pnp – Polyribonucleotide nucleotidyltransferase, Yersinia pestis

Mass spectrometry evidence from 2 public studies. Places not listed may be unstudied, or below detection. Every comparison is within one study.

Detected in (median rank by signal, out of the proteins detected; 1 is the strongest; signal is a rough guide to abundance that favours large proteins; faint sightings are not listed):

flea proventriculus (Yersinia pestis with Xenopsylla cheopis)	#91 of 1300 (1 study)
cultured cells	#180 of 1600 (1 study)

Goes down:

hdfR deletion vs wild type, grown at 21 °C, in Yersinia pestis KIM10+ grown in LB broth at 21 °C to mid-exponential phase: 2.5× (n=5)
hdfR deletion vs wild type, grown at 37 °C, in Yersinia pestis KIM10+ grown in LB broth at 37 °C to mid-exponential phase: 2× (n=5)